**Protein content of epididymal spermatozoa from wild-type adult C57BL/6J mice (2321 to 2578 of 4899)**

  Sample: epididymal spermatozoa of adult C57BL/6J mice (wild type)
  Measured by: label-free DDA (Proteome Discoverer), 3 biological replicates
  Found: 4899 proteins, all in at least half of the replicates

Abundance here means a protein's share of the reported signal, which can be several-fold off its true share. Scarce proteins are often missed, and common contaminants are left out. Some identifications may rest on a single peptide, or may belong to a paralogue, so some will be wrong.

| symbol | description | share (ppm) |
| --- | --- | --- |
| Zbtb8os | Protein archease | 14 |
| Psip1 | PC4 and SFRS1-interacting protein | 14 |
| Acot1 | Acyl-coenzyme A thioesterase 1 | 14 |
| Armc1 | Armadillo repeat-containing protein 1 | 14 |
| Dera | Deoxyribose-phosphate aldolase | 14 |
| Strap | Serine-threonine kinase receptor-associated protein | 14 |
| Cacybp | Calcyclin-binding protein | 14 |
| Fam114a1 | Protein Noxp20 | 14 |
| Napg | Gamma-soluble NSF attachment protein | 14 |
| Lmntd2 | Lamin tail domain-containing protein 2 | 14 |
| Lnpk | Endoplasmic reticulum junction formation protein lunapark | 14 |
| Smpd4 | Sphingomyelin phosphodiesterase 4 | 14 |
| RTRAF | RNA transcription, translation and transport factor protein | 14 |
| Emd | Emerin | 14 |
| Pde1c | Phosphodiesterase | 14 |
| Rsu1 | Ras suppressor protein 1 | 14 |
| Nbea | Neurobeachin | 14 |
| Pfn3 | Profilin-3 | 14 |
| Acot10 | Acyl-coenzyme A thioesterase 10, mitochondrial | 14 |
| Tk2 | Thymidine kinase 2, mitochondrial | 14 |
| Psmf1 | Proteasome inhibitor PI31 subunit | 14 |
| Actrt3 | Actin-related protein T3 | 14 |
| Spart | Spartin | 14 |
| Aup1 | Lipid droplet-regulating VLDL assembly factor AUP1 | 14 |
| Eif5b | Eukaryotic translation initiation factor 5B | 14 |
| Prkca | Protein kinase C | 14 |
| Wdr13 | WD repeat-containing protein 13 | 14 |
| Aig1 | Androgen-induced gene 1 protein | 14 |
| Marchf10 | RING-type E3 ubiquitin transferase | 14 |
| Serpinb1a | Leukocyte elastase inhibitor A | 13 |
| Polr1has | RNA polymerase I subunit H, antisense | 13 |
| Iscu | Iron-sulfur cluster assembly enzyme ISCU | 13 |
| Surf1 | SURF1-like protein | 13 |
| Plgrkt | Plasminogen receptor (KT) | 13 |
| Nudt3 | Diphosphoinositol polyphosphate phosphohydrolase 1 | 13 |
| Prr15 | Proline-rich protein 15 | 13 |
| Vwa8 | von Willebrand factor A domain-containing protein 8 | 13 |
| Tmem11 | Transmembrane protein 11 | 13 |
| H6pd | GDH/6PGL endoplasmic bifunctional protein | 13 |
| Arl6ip1 | ADP-ribosylation factor-like 6 interacting protein 1 | 13 |
| Mlf1 | Myeloid leukemia factor 1 | 13 |
| Ergic3 | Endoplasmic reticulum-Golgi intermediate compartment protein | 13 |
| Ero1a | ERO1-like protein alpha | 13 |
| Sptlc1 | Serine palmitoyltransferase 1 | 13 |
| Ano1 | Anoctamin-1 | 13 |
| Ears2 | Nondiscriminating glutamyl-tRNA synthetase EARS2, mitochondrial | 13 |
| Bag3 | BAG family molecular chaperone regulator 3 | 13 |
| Dnph1 | 5-hydroxymethyl-dUMP N-hydrolase | 13 |
| Ly6a | Lymphocyte antigen 6A-2/6E-1 | 13 |
| Slc25a41 | Calcium-independent mitochondrial carrier protein SCaMC-3L | 13 |
| Cpa3 | Mast cell carboxypeptidase A | 13 |
| Rap1gds1 | Rap1 GTPase-GDP dissociation stimulator 1 | 13 |
| Fam221a | Protein FAM221A | 13 |
| Ubxn4 | UBX domain-containing protein 4 | 13 |
| Morn5 | MORN repeat-containing protein 5 | 13 |
| Helt | Helt bHLH transcription factor | 13 |
| Stk11 | Serine/threonine-protein kinase STK11 | 13 |
| Zfpl1 | Zinc finger protein-like 1 | 13 |
| Rtn4 | Reticulon-4 | 13 |
| Dusp21 | Dual specificity phosphatase 21 | 13 |
| Xpr1 | Solute carrier family 53 member 1 | 13 |
| Dcaf8 | DDB1- and CUL4-associated factor 8 | 13 |
| Crisp4 | Cysteine-rich secretory protein 4 | 13 |
| Tomm34 | Mitochondrial import receptor subunit TOM34 | 13 |
| Khsrp | Far upstream element-binding protein 2 | 13 |
| Ermp1 | Endoplasmic reticulum metallopeptidase 1 | 13 |
| Acta2 | Actin, aortic smooth muscle | 13 |
| Tmem209 | Transmembrane protein 209 | 13 |
| S100a6 | Protein S100-A6 | 13 |
| Ppp2r2a | Serine/threonine-protein phosphatase 2A 55 kDa regulatory subunit B | 13 |
| Wfdc6a | WAP four-disulfide core domain protein 6A | 13 |
| Trim12a | Tripartite motif-containing 12A | 13 |
| Ccdc7b | Coiled-coil domain containing 7B | 13 |
| Wipi1 | WD repeat domain phosphoinositide-interacting protein 1 | 13 |
| Clpsl2 | Colipase-like protein 2 | 13 |
| Atp6v1c1 | V-type proton ATPase subunit C 1 | 13 |
| 4930544D05Rik | RIKEN cDNA 4930544D05 gene | 13 |
| Cimip6 | Ciliary microtubule inner protein 6 | 13 |
| Mcm4 | DNA replication licensing factor MCM4 | 13 |
| Clgn | Calmegin | 13 |
| Cfap157 | Cilia- and flagella-associated protein 157 | 13 |
| 1700003H04Rik | RIKEN cDNA 1700003H04 gene | 13 |
| Gmps | GMP synthase [glutamine-hydrolyzing] | 13 |
| Slmap | Sarcolemma associated protein | 13 |
| S100a11 | Protein S100-A11 | 13 |
| Gcdh | Glutaryl-CoA dehydrogenase, mitochondrial | 13 |
| Odr4 | Protein odr-4 homolog | 13 |
| Psd3 | Pleckstrin and Sec7 domain containing 3 | 13 |
| Mtch1 | Mitochondrial carrier 1 | 13 |
| Ttc6 | Tetratricopeptide repeat domain 6 | 13 |
| Marcks | Myristoylated alanine-rich C-kinase substrate | 13 |
| Coro1b | Coronin-1B | 13 |
| Gna11 | Guanine nucleotide-binding protein subunit alpha-11 | 12 |
| Srprb | Signal recognition particle receptor subunit beta | 12 |
| Izumo3 | Izumo sperm-egg fusion protein 3 | 12 |
| Exog | Nuclease EXOG, mitochondrial | 12 |
| Grk4 | G protein-coupled receptor kinase 4 | 12 |
| Ankfy1 | Rabankyrin-5 | 12 |
| Aff1 | AF4/FMR2 family, member 1 | 12 |
| Arpc5l | Actin-related protein 2/3 complex subunit 5-like protein | 12 |
| Fabp4 | Fatty acid-binding protein, adipocyte | 12 |
| Tmem167a | Protein kish-A | 12 |
| Copg2 | Coatomer subunit gamma-2 | 12 |
| Mif | Macrophage migration inhibitory factor | 12 |
| Smg1 | Serine/threonine-protein kinase SMG1 | 12 |
| Paxbp1 | PAX3- and PAX7-binding protein 1 | 12 |
| Rap1b | Ras-related protein Rap-1b | 12 |
| H13 | Histocompatibility 13 | 12 |
| Mapk3 | Mitogen-activated protein kinase 3 | 12 |
| Septin9 | Septin-9 | 12 |
| Stat3 | Signal transducer and activator of transcription 3 | 12 |
| Efhd2 | EF hand domain containing 2 | 12 |
| Rab6a | Ras-related protein Rab-6A | 12 |
| Clcc1 | Chloride channel CLIC-like protein 1 | 12 |
| Ap1s2 | AP complex subunit sigma | 12 |
| Eif3k | Eukaryotic translation initiation factor 3, subunit K | 12 |
| Kpna6 | Importin subunit alpha | 12 |
| Rplp2 | Large ribosomal subunit protein P2 | 12 |
| Grk3 | G protein-coupled receptor kinase | 12 |
| Slco2a1 | Solute carrier organic anion transporter family member 2A1 | 12 |
| Clec16a | Protein CLEC16A | 12 |
| 2310061I04Rik | RIKEN cDNA 2310061I04 gene | 12 |
| Bckdha | 2-oxoisovalerate dehydrogenase subunit alpha | 12 |
| Efcab3 | EF-hand calcium binding domain 3 | 12 |
| Dync1li1 | Cytoplasmic dynein 1 light intermediate chain 1 | 12 |
| Bcat2 | Branched-chain-amino-acid aminotransferase, mitochondrial | 12 |
| Capza3 | F-actin-capping protein subunit alpha-3 | 12 |
| Tmem65 | Transmembrane protein 65 | 12 |
| Ppp6r1 | Serine/threonine-protein phosphatase 6 regulatory subunit 1 | 12 |
| Ubac2 | Ubiquitin-associated domain-containing protein 2 | 12 |
| Dcst2 | DC-STAMP domain-containing protein 2 | 12 |
| Itpr3 | Inositol 1,4,5-trisphosphate-gated calcium channel ITPR3 | 12 |
| Gorasp2 | Golgi reassembly-stacking protein 2 | 12 |
| Frzb | Secreted frizzled-related protein 3 | 12 |
| Tex24 | Protein Tex24 | 12 |
| Adam30 | A disintegrin and metallopeptidase domain 30 | 12 |
| Aldoc | Fructose-bisphosphate aldolase C | 12 |
| Prodh | Proline dehydrogenase 1, mitochondrial | 12 |
| Cst8 | Cystatin-8 | 12 |
| Pin1 | Peptidyl-prolyl cis-trans isomerase NIMA-interacting 1 | 12 |
| Ascl3 | Achaete-scute homolog 3 | 12 |
| Spmip2 | Sperm microtubule inner protein 2 | 12 |
| Tm9sf4 | Transmembrane 9 superfamily member 4 | 12 |
| Eif4g2 | Eukaryotic translation initiation factor 4 gamma 2 | 12 |
| Mindy3 | Ubiquitin carboxyl-terminal hydrolase MINDY-3 | 12 |
| Sh3pxd2a | SH3 and PX domains 2A | 12 |
| Oga | Protein O-GlcNAcase | 12 |
| Exosc5 | Exosome component 5 | 12 |
| Atp6v1b1 | V-type proton ATPase subunit B, kidney isoform | 12 |
| Uap1l1 | UDP-N-acetylhexosamine pyrophosphorylase-like protein 1 | 12 |
| Akr1b8 | Aldose reductase-related protein 2 | 12 |
| Sult2b1 | Sulfotransferase 2B1 | 12 |
| Tmpo | Lamina-associated polypeptide 2, isoforms beta/delta/epsilon/gamma | 12 |
| Atp1b1 | Sodium/potassium-transporting ATPase subunit beta-1 | 12 |
| Abcb7 | Iron-sulfur clusters transporter ABCB7, mitochondrial | 12 |
| Gm20547 | Complement factor B | 12 |
| Bola1 | BolA-like protein 1 | 12 |
| Spmip11 | Sperm microtubule inner protein 11 | 12 |
| Mmp7 | Matrix metallopeptidase 7 | 12 |
| Atp2a3 | Calcium-transporting ATPase | 12 |
| Stpg3 | Sperm tail PG rich repeat containing 3 | 12 |
| S100a10 | Protein S100-A10 | 11 |
| D3Ertd751e | UPF0462 protein C4orf33 homolog | 11 |
| Klc4 | Kinesin light chain 4 | 11 |
| Gm5134 | Predicted gene 5134 | 11 |
| Gmpr2 | GMP reductase 2 | 11 |
| Babam2 | BRISC and BRCA1-A complex member 2 | 11 |
| Tmbim6 | Transmembrane BAX inhibitor motif containing 6 | 11 |
| Ube2i | Ubiquitin-conjugating enzyme E2I | 11 |
| Nenf | Neudesin | 11 |
| Tbc1d1 | TBC1 domain family member 1 | 11 |
| Camk2d | calcium/calmodulin-dependent protein kinase | 11 |
| Tex264 | Testis-expressed protein 264 homolog | 11 |
| Kcmf1 | E3 ubiquitin-protein ligase KCMF1 | 11 |
| Pitpnb | Phosphatidylinositol transfer protein beta isoform | 11 |
| Fntb | Protein farnesyltransferase subunit beta | 11 |
| Coro1c | Coronin-1C | 11 |
| Tsfm | Elongation factor Ts, mitochondrial | 11 |
| Lnpep | Leucyl-cystinyl aminopeptidase | 11 |
| Dnajb12 | DnaJ homolog subfamily B member 12 | 11 |
| Lactb | Serine beta-lactamase-like protein LACTB, mitochondrial | 11 |
| Fga | Fibrinogen alpha chain | 11 |
| Sel1l | Protein sel-1 homolog 1 | 11 |
| Saraf | Store-operated calcium entry-associated regulatory factor | 11 |
| Entpd4 | Ectonucleoside triphosphate diphosphohydrolase 4 | 11 |
| Naa15 | N(alpha)-acetyltransferase 15, NatA auxiliary subunit | 11 |
| Fbln1 | Fibulin-1 | 11 |
| Ruvbl1 | RuvB-like 1 | 11 |
| Chp1 | Calcineurin B homologous protein 1 | 11 |
| Nup62 | Nuclear pore glycoprotein p62 | 11 |
| Srsf7 | Serine/arginine-rich splicing factor 7 | 11 |
| Cars2 | Probable cysteine--tRNA ligase, mitochondrial | 11 |
| Stat5a | Signal transducer and activator of transcription 5A | 11 |
| Abcb8 | Mitochondrial potassium channel ATP-binding subunit | 11 |
| Q3KNL4 | UPF0728 protein C10orf53 homolog | 11 |
| Hgs | Hepatocyte growth factor-regulated tyrosine kinase substrate | 11 |
| Cavin3 | Caveolae-associated protein 3 | 11 |
| Dpm3 | Dolichol-phosphate mannosyltransferase subunit 3 | 11 |
| Hmgcs2 | Hydroxymethylglutaryl-CoA synthase, mitochondrial | 11 |
| Tmem258 | Dolichyl-diphosphooligosaccharide--protein glycosyltransferase subunit TMEM258 | 11 |
| Wwp2 | NEDD4-like E3 ubiquitin-protein ligase WWP2 | 11 |
| Cfap47 | Cilia and flagella-associated protein 47 | 11 |
| Defb20 | Beta-defensin 20 | 11 |
| Ap1s3 | AP-1 complex subunit sigma-3 | 11 |
| Ctps2 | CTP synthase 2 | 11 |
| G6pc3 | Glucose-6-phosphatase 3 | 11 |
| Als2 | Alsin | 11 |
| Trim36 | E3 ubiquitin-protein ligase Trim36 | 11 |
| Sbds | Ribosome maturation protein SBDS | 11 |
| Muc21 | Mucin 21 | 11 |
| Hrg | Histidine-rich glycoprotein | 11 |
| Hdgf | Hepatoma-derived growth factor | 11 |
| Rnase13 | Probable inactive ribonuclease-like protein 13 | 11 |
| Gpnmb | Transmembrane glycoprotein NMB | 11 |
| Foxred2 | FAD-dependent oxidoreductase domain-containing protein 2 | 11 |
| Meak7 | MTOR-associated protein MEAK7 | 11 |
| Tmx2 | Thioredoxin-related transmembrane protein 2 | 11 |
| Rer1 | Protein RER1 | 11 |
| Cops7a | COP9 signalosome complex subunit 7a | 11 |
| Shh | Sonic hedgehog protein | 11 |
| Glb1 | Beta-galactosidase | 11 |
| Srsf2 | Serine/arginine-rich splicing factor 2 | 11 |
| Galnt1 | Polypeptide N-acetylgalactosaminyltransferase 1 | 11 |
| Hmbs | Porphobilinogen deaminase | 11 |
| Potegl | POTE ankyrin domain family, member G like | 11 |
| Cnpy3 | Protein canopy homolog 3 | 11 |
| Cptp | Ceramide-1-phosphate transfer protein | 11 |
| Fgg | Fibrinogen gamma chain | 11 |
| Ehd4 | EH domain-containing protein 4 | 11 |
| Cimap3 | Ciliary microtubule-associated protein 3 | 11 |
| Sil1 | Nucleotide exchange factor SIL1 | 11 |
| Ankar | Ankar protein | 11 |
| Catip | Ciliogenesis-associated TTC17-interacting protein | 11 |
| Flot1 | Flotillin-1 | 11 |
| Eif3j2 | Eukaryotic translation initiation factor 3 subunit J-B | 11 |
| Fmo3 | Flavin-containing monooxygenase 3 | 11 |
| Spata31d1d | Spermatogenesis associated 31 subfamily D, member 1D | 10 |
| Lpcat3 | Lysophospholipid acyltransferase 5 | 10 |
| Crk | V-crk avian sarcoma virus CT10 oncogene homolog | 10 |
| Ptpn23 | Tyrosine-protein phosphatase non-receptor type 23 | 10 |
| Isoc1 | Isochorismatase domain-containing protein 1 | 10 |
| Clybl | Citramalyl-CoA lyase, mitochondrial | 10 |
| Tuba4a | Tubulin alpha chain | 10 |
| Snx12 | Sorting nexin 12 | 10 |
| Ndufaf4 | NADH dehydrogenase [ubiquinone] 1 alpha subcomplex assembly factor 4 | 10 |
| Tmod3 | Tropomodulin-3 | 10 |
| Gpd1 | Glycerol-3-phosphate dehydrogenase | 10 |
| Myl9 | Myosin regulatory light polypeptide 9 | 10 |
| Cfap46 | Cilia and flagella associated protein 46 | 10 |
| Nlrx1 | NLR family member X1 | 10 |
| Rnase10 | Inactive ribonuclease-like protein 10 | 10 |
| Smpd5 | Sphingomyelin phosphodiesterase 5 | 10 |
| Spata19 | Spermatogenesis-associated protein 19, mitochondrial | 10 |
| Ctsl | Procathepsin L | 10 |
| Dock7 | Dedicator of cytokinesis 7 | 10 |
| Ighg1 | Ig gamma-1 chain C region, membrane-bound form | 10 |
| Hspb1 | Heat shock protein beta-1 | 10 |
| Rnf40 | E3 ubiquitin protein ligase | 10 |